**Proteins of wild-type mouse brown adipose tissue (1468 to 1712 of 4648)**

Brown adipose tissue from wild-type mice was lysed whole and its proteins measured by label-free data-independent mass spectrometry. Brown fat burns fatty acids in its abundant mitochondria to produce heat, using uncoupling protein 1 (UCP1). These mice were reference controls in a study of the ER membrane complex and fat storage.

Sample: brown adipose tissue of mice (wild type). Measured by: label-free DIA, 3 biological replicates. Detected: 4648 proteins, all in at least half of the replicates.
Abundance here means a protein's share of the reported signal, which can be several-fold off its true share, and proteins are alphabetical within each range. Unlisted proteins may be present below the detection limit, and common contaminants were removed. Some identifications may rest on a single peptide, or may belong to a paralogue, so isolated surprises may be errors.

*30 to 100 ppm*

| gene | description |
| --- | --- |
| Abcb10 | ATP-binding cassette sub-family B member 10, mitochondrial |
| Abcd1 | ATP-binding cassette sub-family D member 1 |
| Abcf1 | ATP-binding cassette sub-family F member 1 |
| Abhd14b | Putative protein-lysine deacylase ABHD14B |
| Acp5 | Tartrate-resistant acid phosphatase type 5 |
| Acy3 | N-acyl-aromatic-L-amino acid amidohydrolase (carboxylate-forming) |
| Adck1 | AarF domain-containing protein kinase 1 |
| Add3 | Gamma-adducin |
| Adpgk | ADP-dependent glucokinase |
| Akt1/Akt2 | RAC-alpha serine/threonine-protein kinase |
| Aldh7a1 | Alpha-aminoadipic semialdehyde dehydrogenase |
| Alyref | THO complex subunit 4 |
| Anxa11 | Annexin A11 |
| Anxa3 | Annexin A3 |
| Ap1m1 | AP-1 complex subunit mu-1 |
| Ap2b1 | AP-2 complex subunit beta |
| Apeh | Acylamino-acid-releasing enzyme |
| Apex1 | DNA repair nuclease/redox regulator APEX1 |
| Aqp7 | Aquaporin-7 |
| Arcn1 | Coatomer subunit delta |
| Arl6ip5 | PRA1 family protein 3 |
| Arpc1a/Arpc1b | Actin-related protein 2/3 complex subunit 1A |
| Asns | Asparagine synthetase [glutamine-hydrolyzing] |
| Asph | Aspartyl/asparaginyl beta-hydroxylase |
| Atl2 | Atlastin-2 |
| Atp5mc2/Atp5mc3/Atp5mc1 | ATP synthase F(0) complex subunit C2, mitochondrial |
| Atxn2 | Ataxin-2 |
| Bckdk | Branched-chain alpha-ketoacid dehydrogenase kinase |
| Bcs1l | Mitochondrial chaperone BCS1 |
| Bpgm | Bisphosphoglycerate mutase |
| Cab39 | Calcium-binding protein 39 |
| Camk2d | Calcium/calmodulin-dependent protein kinase type II subunit delta |
| Capn1 | Calpain-1 catalytic subunit |
| Cast | Calpastatin |
| Cd1d1 | Antigen-presenting glycoprotein CD1d1 |
| Cd200 | OX-2 membrane glycoprotein |
| Cd93 | Complement component C1q receptor |
| Cdipt | CDP-diacylglycerol--inositol 3-phosphatidyltransferase |
| Cept1 | Choline/ethanolaminephosphotransferase 1 |
| Cfd | Complement factor D |
| Clpb | Mitochondrial disaggregase |
| Cmpk2 | UMP-CMP kinase 2, mitochondrial |
| Cnp | 2',3'-cyclic-nucleotide 3'-phosphodiesterase |
| Col14a1 | Collagen alpha-1(XIV) chain |
| Cope | Coatomer subunit epsilon |
| Cops6 | COP9 signalosome complex subunit 6 |
| Cp | Ceruloplasmin |
| Cpne3 | Copine-3 |
| Cpq | Carboxypeptidase Q |
| Cr1l | Complement component receptor 1-like protein |
| Crkl | Crk-like protein |
| Cryzl2 | Quinone oxidoreductase-like protein 2 |
| Cst3 | Cystatin-C |
| Ctbp1 | C-terminal-binding protein 1 |
| Ctnnb1 | Catenin beta-1 |
| Cyb5r1 | NADH-cytochrome b5 reductase 1 |
| Cyp27a1 | Sterol 26-hydroxylase, mitochondrial |
| Dag1 | Dystroglycan 1 |
| Dhx9 | ATP-dependent RNA helicase A |
| Dnaja1 | DnaJ homolog subfamily A member 1 |
| Dock9 | Dedicator of cytokinesis protein 9 |
| Dpep1 | Dipeptidase 1 |
| Dync1li1 | Cytoplasmic dynein 1 light intermediate chain 1 |
| Dynll1/Dynll2 | Dynein light chain 1, cytoplasmic |
| Eif2s2 | Eukaryotic translation initiation factor 2 subunit 2 |
| Eif3f | Eukaryotic translation initiation factor 3 subunit F |
| Eif3g | Eukaryotic translation initiation factor 3 subunit G |
| Eif4g2 | Eukaryotic translation initiation factor 4 gamma 2 |
| Eif6 | Eukaryotic translation initiation factor 6 |
| Emb | Embigin |
| Emc4 | ER membrane protein complex subunit 4 |
| Eno3 | Beta-enolase |
| Epb41/Epb41l3/Epb41l1 | Protein 4.1 |
| FAM120A | Constitutive coactivator of PPAR-gamma-like protein 1 |
| Fbln5 | Fibulin-5 |
| Fdx2 | Ferredoxin-2, mitochondrial |
| Flad1 | FAD synthase |
| Fn3krp | Ketosamine-3-kinase |
| Fubp1 | Far upstream element-binding protein 1 |
| Gadd45gip1 | Large ribosomal subunit protein mL64 |
| Gale | UDP-glucose 4-epimerase |
| Galk2 | N-acetylgalactosamine kinase |
| Gart | Trifunctional purine biosynthetic protein adenosine-3 |
| Gcat | 2-amino-3-ketobutyrate coenzyme A ligase, mitochondrial |
| Gcn1 | Stalled ribosome sensor GCN1 |
| Gfus | GDP-L-fucose synthase |
| Glo1 | Lactoylglutathione lyase |
| Gmfb | Glia maturation factor beta |
| Got1 | Aspartate aminotransferase, cytoplasmic |
| Gpam | Glycerol-3-phosphate acyltransferase 1, mitochondrial |
| Gprin3 | G protein-regulated inducer of neurite outgrowth 3 |
| Gps1 | COP9 signalosome complex subunit 1 |
| Guf1 | Translation factor Guf1, mitochondrial |
| H2-K1 | H-2 class I histocompatibility antigen, K-B alpha chain |
| Hdlbp | Vigilin |
| Hint3 | Adenosine 5'-monophosphoramidase HINT3 |
| Hm13 | Signal peptide peptidase |
| Hmgb3 | High mobility group protein B3 |
| Hnrnpa0 | Heterogeneous nuclear ribonucleoprotein A0 |
| Hnrnph2 | Heterogeneous nuclear ribonucleoprotein H2 |
| Hp | Haptoglobin |
| Hrg | Histidine-rich glycoprotein |
| Hsd17b11 | Estradiol 17-beta-dehydrogenase 11 |
| Hspa1b/Hspa1a | Heat shock 70 kDa protein 1B |
| Hsph1 | Heat shock protein 105 kDa |
| Htatip2 | Protein HTATIP2 |
| Iba57 | Iron-sulfur cluster assembly factor IBA57, mitochondrial |
| Impdh1 | Inosine-5'-monophosphate dehydrogenase 1 |
| Inpp1 | Inositol polyphosphate 1-phosphatase |
| Khsrp | Far upstream element-binding protein 2 |
| Kif5b | Kinesin-1 heavy chain |
| Kpna4/Kpna3 | Importin subunit alpha-3 |
| Kyat1 | Kynurenine--oxoglutarate transaminase 1 |
| L3hypdh | Trans-L-3-hydroxyproline dehydratase |
| Lars2 | Probable leucine--tRNA ligase, mitochondrial |
| Lgmn | Legumain |
| Lims1 | LIM and senescent cell antigen-like-containing domain protein 1 |
| Lims2 | LIM and senescent cell antigen-like-containing domain protein 2 |
| Lipt1 | Lipoyl amidotransferase LIPT1, mitochondrial |
| Lnpep | Leucyl-cystinyl aminopeptidase |
| Lpcat3 | Lysophospholipid acyltransferase 5 |
| Lpl | Lipoprotein lipase |
| Lsm7 | U6 snRNA-associated Sm-like protein LSm7 |
| Luzp1 | Leucine zipper protein 1 |
| Lyplal1 | Lysophospholipase-like protein 1 |
| Lzic | Protein LZIC |
| Magoh/Magohb | Protein mago nashi homolog |
| Magt1 | Dolichyl-diphosphooligosaccharide--protein glycosyltransferase subunit MAGT1 |
| Maoa | Amine oxidase [flavin-containing] A |
| Map4 | Microtubule-associated protein 4 |
| Mapk3 | Mitogen-activated protein kinase 3 |
| Mcat | Malonyl-CoA-acyl carrier protein transacylase, mitochondrial |
| Mcpt4 | Mast cell protease 4 |
| Mcur1 | Mitochondrial calcium uniporter regulator 1 |
| Mmab | Corrinoid adenosyltransferase MMAB |
| Mrc1 | Macrophage mannose receptor 1 |
| Mrpl12 | Large ribosomal subunit protein bL12m |
| Mrpl15 | Large ribosomal subunit protein uL15m |
| Mrpl27 | Large ribosomal subunit protein bL27m |
| Mrpl34 | Large ribosomal subunit protein bL34m |
| Mrpl41 | Large ribosomal subunit protein mL41 |
| Mrpl46 | Large ribosomal subunit protein mL46 |
| Mrps14 | Small ribosomal subunit protein uS14m |
| Mrps18a | Large ribosomal subunit protein mL66 |
| Mrps6 | Small ribosomal subunit protein bS6m |
| Mrps7 | Small ribosomal subunit protein uS7m |
| Mtap | S-methyl-5'-thioadenosine phosphorylase |
| Mtif2 | Translation initiation factor IF-2, mitochondrial |
| Myadm | Myeloid-associated differentiation marker |
| Mybpc2 | Myosin-binding protein C, fast-type |
| Ndufab1 | Acyl carrier protein, mitochondrial |
| Ndufaf2 | NADH dehydrogenase [ubiquinone] 1 alpha subcomplex assembly factor 2 |
| Ndufaf4 | NADH dehydrogenase [ubiquinone] 1 alpha subcomplex assembly factor 4 |
| Nedd4 | E3 ubiquitin-protein ligase NEDD4 |
| Nme3 | Nucleoside diphosphate kinase 3 |
| Nmnat3 | Nicotinamide/nicotinic acid mononucleotide adenylyltransferase 3 |
| Nmt1 | Glycylpeptide N-tetradecanoyltransferase 1 |
| Npepl1 | Probable aminopeptidase NPEPL1 |
| Npepps | Puromycin-sensitive aminopeptidase |
| Nsf | Vesicle-fusing ATPase |
| Nudt2 | Bis(5'-nucleosyl)-tetraphosphatase [asymmetrical] |
| Ogfr | Opioid growth factor receptor |
| Opa3 | Optic atrophy 3 protein homolog |
| Otub1 | Ubiquitin thioesterase OTUB1 |
| Oxsr1 | Serine/threonine-protein kinase OSR1 |
| Pabpn1 | Polyadenylate-binding protein 2 |
| Pacsin2 | Protein kinase C and casein kinase substrate in neurons protein 2 |
| Pafah1b1 | Platelet-activating factor acetylhydrolase IB subunit beta |
| Pak2 | Serine/threonine-protein kinase PAK 2 |
| Palmd | Palmdelphin |
| Pam16 | Mitochondrial import inner membrane translocase subunit TIM16 |
| Pank1/Pank3 | Pantothenate kinase 1 |
| Parva | Alpha-parvin |
| Pcyt2 | Ethanolamine-phosphate cytidylyltransferase |
| Pecr | Peroxisomal trans-2-enoyl-CoA reductase |
| Phka2 | Phosphorylase b kinase regulatory subunit alpha, liver isoform |
| Phyh | Phytanoyl-CoA dioxygenase, peroxisomal |
| Pisd | Phosphatidylserine decarboxylase proenzyme, mitochondrial |
| Pithd1 | PITH domain-containing protein 1 |
| Pls3 | Plastin-3 |
| Pnpt1 | Polyribonucleotide nucleotidyltransferase 1, mitochondrial |
| Ppid | Peptidyl-prolyl cis-trans isomerase D |
| Preb | Guanine nucleotide-exchange factor SEC12 |
| Prodh | Proline dehydrogenase 1, mitochondrial |
| Prpf19 | Pre-mRNA-processing factor 19 |
| Prpf8 | Pre-mRNA-processing-splicing factor 8 |
| Psmd7 | 26S proteasome non-ATPase regulatory subunit 7 |
| Psmd9 | 26S proteasome non-ATPase regulatory subunit 9 |
| Ptpn11 | Tyrosine-protein phosphatase non-receptor type 11 |
| Qki | KH domain-containing RNA-binding protein QKI |
| Rab5a | Ras-related protein Rab-5A |
| Rab5b | Ras-related protein Rab-5B |
| Rab9a | Ras-related protein Rab-9A |
| Rad23b | UV excision repair protein RAD23 homolog B |
| Rars2 | Probable arginine--tRNA ligase, mitochondrial |
| Rasip1 | Ras-interacting protein 1 |
| Rbbp9 | Serine hydrolase RBBP9 |
| Rida | 2-iminobutanoate/2-iminopropanoate deaminase |
| Rraga | Ras-related GTP-binding protein A |
| Rrbp1 | Ribosome-binding protein 1 |
| Ruvbl2 | RuvB-like 2 |
| S100a10 | Protein S100-A10 |
| S100a11 | Protein S100-A11 |
| Sec13 | Protein SEC13 homolog |
| Serpina3m | Serine protease inhibitor A3M |
| Set | Protein SET |
| Sgcd | Delta-sarcoglycan |
| Sh3bgrl | Adapter Sh3bgrl |
| Sh3bgrl3 | SH3 domain-binding glutamic acid-rich-like protein 3 |
| Sh3glb1 | Endophilin-B1 |
| Sirt3 | NAD-dependent protein deacetylase sirtuin-3 |
| Skp1 | S-phase kinase-associated protein 1 |
| Slc25a16 | Solute carrier family 25 member 16 |
| Slc25a32 | Solute carrier family 25 member 32 |
| Slc25a44 | Solute carrier family 25 member 44 |
| Slc36a2 | Proton-coupled amino acid transporter 2 |
| Slc4a4 | Electrogenic sodium bicarbonate cotransporter 1 |
| Snrpd1 | Small nuclear ribonucleoprotein Sm D1 |
| Sntb1 | Beta-1-syntrophin |
| Snx3 | Sorting nexin-3 |
| Sorbs2 | Sorbin and SH3 domain-containing protein 2 |
| Spcs2 | Signal peptidase complex subunit 2 |
| Supv3l1 | ATP-dependent RNA helicase SUPV3L1, mitochondrial |
| Svs6 | Seminal vesicle secretory protein 6 |
| Tars1 | Threonine--tRNA ligase 1, cytoplasmic |
| Tars2 | Threonine--tRNA ligase, mitochondrial |
| Tbl1x | F-box-like/WD repeat-containing protein TBL1X |
| Timm17a | Mitochondrial import inner membrane translocase subunit Tim17-A |
| Timm17b | Mitochondrial import inner membrane translocase subunit Tim17-B |
| Tjp1 | Tight junction protein 1 |
| Tln2 | Talin-2 |
| Tm9sf2 | Transmembrane 9 superfamily member 2 |
| Tm9sf4 | Transmembrane 9 superfamily member 4 |
| Tmlhe | Trimethyllysine dioxygenase, mitochondrial |
| Tnks1bp1 | 182 kDa tankyrase-1-binding protein |
| Tpm4 | Tropomyosin alpha-4 chain |
| Tpp2 | Tripeptidyl-peptidase 2 |
| Ttn | Titin |
| Txn2 | Thioredoxin, mitochondrial |
| U2af2 | Splicing factor U2AF 65 kDa subunit |
| Ube2i | SUMO-conjugating enzyme UBC9 |
| Ufm1 | Ubiquitin-fold modifier 1 |
| Uqcc2 | Ubiquinol-cytochrome c reductase complex assembly factor 2 |
| Uso1 | General vesicular transport factor p115 |
| Xpnpep3 | Xaa-Pro aminopeptidase 3 |